**Homo sapiens PPP4R3C, Protein PPP4R3C**

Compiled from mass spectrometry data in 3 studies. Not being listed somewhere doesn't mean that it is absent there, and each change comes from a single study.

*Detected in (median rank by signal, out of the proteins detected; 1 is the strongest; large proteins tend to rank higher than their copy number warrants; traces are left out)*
• NCI-H929 cells; rank 3100 of 8500 (1 study)
• SW620 cells; rank 5000 of 7200 (1 study)

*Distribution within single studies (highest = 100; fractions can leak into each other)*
• NCI-H1437 cells culture medium 100, NCI-H1975 cells culture medium 65, NCI-H23 cells culture medium 31